## LOC_Os11g16550 GUN4, putative, Oryza sativa [Q53M04]

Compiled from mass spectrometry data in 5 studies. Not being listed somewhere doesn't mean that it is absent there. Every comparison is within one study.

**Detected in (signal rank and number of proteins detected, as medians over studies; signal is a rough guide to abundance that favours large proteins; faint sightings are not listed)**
* shoot [no. 2300 of 4300 (1 study)]
* shoot (Oryza sativa with Rhizoctonia solani) [no. 2500 of 4300 (1 study)]
* leaf [no. 3900 of 6800 (4 studies, 2000 to 5200)]